Title: Protein phosphatase 1 regulatory subunit 13 like (PPP1R13L), Sus scrofa

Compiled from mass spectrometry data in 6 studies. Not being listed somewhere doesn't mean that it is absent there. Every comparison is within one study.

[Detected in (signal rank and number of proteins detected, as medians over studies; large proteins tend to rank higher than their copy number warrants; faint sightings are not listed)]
• pancreatic ductal organoids  rank 1900 of 8300 (1 study)
• anterior pituitary cells  rank 1900 of 6400 (1 study)
• heart left ventricle  rank 1600 of 3500 (1 study)
• heart  rank 1400 of 2400 (1 study)
• pancreas  rank 3600 of 6500 (2 studies, 3200 to 4100)